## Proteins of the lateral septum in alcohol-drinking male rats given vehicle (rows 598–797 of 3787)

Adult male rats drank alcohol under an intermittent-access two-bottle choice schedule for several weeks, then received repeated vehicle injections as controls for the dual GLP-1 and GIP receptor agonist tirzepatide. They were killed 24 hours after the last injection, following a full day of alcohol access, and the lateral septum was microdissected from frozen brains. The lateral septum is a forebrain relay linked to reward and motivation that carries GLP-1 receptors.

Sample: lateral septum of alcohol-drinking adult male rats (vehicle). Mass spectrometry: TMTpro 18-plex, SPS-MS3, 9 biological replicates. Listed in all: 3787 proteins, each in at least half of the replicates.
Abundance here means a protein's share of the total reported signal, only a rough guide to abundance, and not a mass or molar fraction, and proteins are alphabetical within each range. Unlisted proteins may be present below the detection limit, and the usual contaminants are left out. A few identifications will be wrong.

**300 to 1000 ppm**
* Acaca
* Acadvl
* Aco1
* Acsl1
* Actr1a
* Acy1a
* Adgrl3
* Ahsg
* Aldh2
* Anxa2
* Apeh
* Arfgef1
* Arpc1a
* Asl
* Asns
* Atad3a
* Atp1b2
* Atp2b3
* Atp5f1d
* Atxn10
* Bcan
* Bpnt1
* Btbd8
* Ca1
* Camkk1
* Capn2
* Cdc42bpa
* Chordc1
* Clta
* Cmpk1
* Cndp2
* Cntn2
* Copb1
* Cotl1
* Cox5b
* Cox7c
* Cp
* Cpe
* Ctbp1
* Cttnbp2
* Dbnl
* Dclk2
* Dlst
* Dnaja1
* Dnm3
* Ech1
* Eef1a2
* Eif2s1
* Eif3c
* Eif3i
* Eif5b
* Eml1
* Erp29
* Etfa
* Exoc4
* Ezr
* Fabp3
* Farp1
* Fga
* Flot1
* Gga3
* Gk
* Glo1
* Gmfb
* Gmps
* Gpm6a
* Gpm6b
* Gps1
* Gripap1
* Gsta3
* Gstm7
* Gsto1
* Gstp1
* Hbb
* Hint1
* Hmox2
* Hnrnpa2b1
* Hnrnpc
* Homer1
* Homer2
* Hsd17b4
* Ide
* Idh3g
* Iqsec3
* Itih3
* Itpka
* Kif21b
* Lasp1
* Lonp1
* Lrrc7
* Maob
* Mapk8ip3
* Mapre3
* Mark2
* Me1
* Mecp2
* Mpp2
* Msn
* Mtor
* Myo1b
* Ndufv2
* Necap1
* Nedd4
* Nedd8
* Nherf1
* Nme2
* Nmt1
* Nqo1
* Nrxn1
* Nrxn2
* Ntm
* Pacsin2
* Pcca
* Pccb
* Pdia6
* Pdxk
* Pfkl
* Pfn2
* Pgd
* Phgdh
* Phyhip
* Pip5k1c
* Plaa
* Plcg1
* Por
* Ppm1a
* Ppp1r9a
* Ppp3r1
* Prep
* Prnp
* Psip1
* Psma3
* Psma5
* Psma6
* Psmb7
* Psmc1
* Psmc2
* Psmc3
* Ptpn23
* Ptprn2
* Pura
* Purb
* Rab1A
* Rab6a
* Rabggta
* Rala
* Ran
* Rasgrf1
* Rnh1
* Rpl17
* Rpl3
* Rpl38
* Rpl9
* Rplp0
* Rpn1
* Rps10
* Rps18
* Rps2
* Rps24
* Rpsa
* Rtcb
* Ruvbl1
* Sae1
* Safb
* Sccpdh
* Sec14l2
* Serpina1
* Set
* Sgta
* Sh3glb2
* Sh3kbp1
* Shank3
* Skp1
* Slc25a22
* Smc1a
* Snph
* Stmn1
* Strap
* Stxbp5
* Sult4a1
* Syn3
* Synpr
* Syt7
* Tanc2
* Tmod2
* Tomm34
* Tpm3
* Tppp3
* Tsg101
* Twf1
* Ube2n
* Vapa
* Vps50
* Wars1
* Wasf1
* Washc2
* Wnk1
* Ykt6
* Ywhab
* Zwint